Sus scrofa MAZ – MYC associated zinc finger protein [A0A5G2Q9H6]

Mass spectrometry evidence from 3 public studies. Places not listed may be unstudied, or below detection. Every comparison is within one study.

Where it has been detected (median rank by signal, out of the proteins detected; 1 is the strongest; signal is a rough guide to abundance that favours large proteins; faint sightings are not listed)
* lung; rank 2700 of 6100 (1 study)
* granulosa cells; rank 2600 of 4300 (1 study)
* pancreas; rank 4200 of 6900 (1 study)